MT-ATP8, ATP synthase F(0) complex subunit 8 in Sus scrofa

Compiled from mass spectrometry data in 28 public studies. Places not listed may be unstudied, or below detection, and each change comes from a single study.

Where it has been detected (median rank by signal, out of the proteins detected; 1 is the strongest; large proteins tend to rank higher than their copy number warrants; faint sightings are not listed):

* liver  rank 300 of 5600 (1 study)
* left ventricle  rank 290 of 5000 (1 study)
* right ventricle  rank 320 of 5000 (1 study)
* right atrium  rank 380 of 5200 (1 study)
* left atrium  rank 380 of 5200 (1 study)
* monocyte-derived macrophages  rank 77 of 170 (1 study)
* heart left ventricle  rank 290 of 2400 (2 studies, 240 to 340)
* pancreatic ductal organoids  rank 550 of 8300 (1 study)
* monocyte-derived macrophages (Sus scrofa with Suid alphaherpesvirus 1)  rank 94 of 200 (1 study)
* monocyte-derived macrophages (Sus scrofa with African swine fever virus)  rank 110 of 270 (1 study)
* heart  rank 340 of 1700 (3 studies, 330 to 730)
* longissimus dorsi muscle  rank 660 of 5100 (1 study)
* pancreas  rank 830 of 6500 (2 studies, 240 to 1400)
* sperm  rank 430 of 1700 (1 study)
* skeletal muscle  rank 450 of 1400 (3 studies, 220 to 490)
* WSL cells  rank 720 of 3300 (2 studies, 580 to 860)
* caudate nucleus  rank 910 of 5100 (1 study)
* cerebral cortex  rank 920 of 4600 (1 study)
* lung  rank 990 of 4600 (1 study)
* vocal fold  rank 640 of 1600 (1 study)
* heart  rank 640 of 1400 (1 study)
* skeletal muscle (thigh)  rank 800 of 1700 (1 study)
* skeletal muscle (upper arm)  rank 780 of 1600 (1 study)
* small intestine submucosa  rank 820 of 1300 (1 study)
* muscle satellite cells  rank 1300 of 2700 (1 study)
* lung  rank 2100 of 6100 (1 study)
* granulosa cells  rank 1700 of 3100 (1 study)
* endometrium  rank 2200 of 5100 (1 study)
* peripheral blood mononuclear cells  rank 1700 of 2800 (1 study)
* anterior pituitary cells  rank 2600 of 6400 (1 study)
* stomach pylorus  rank 1900 of 3000 (1 study)
* cecum  rank 2100 of 3500 (1 study)
* ileum  rank 2300 of 3300 (1 study)

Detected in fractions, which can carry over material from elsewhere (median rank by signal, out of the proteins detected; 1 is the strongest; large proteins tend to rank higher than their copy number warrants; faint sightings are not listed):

* gastric parietal cells, stimulation-associated vesicles  rank 420 of 2400 (1 study)
* gastric parietal cells, tubulovesicles  rank 420 of 2400 (1 study)

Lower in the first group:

* 6 months vs 0 months old, small-body Lijiang pigs [longissimus dorsi muscle of small-body Lijiang pigs]: 1.7-fold (n=3)
* DMD exon 52 deletion vs wild type, younger than 1 week [skeletal muscle of domestic pigs]: 2.4-fold (n=4)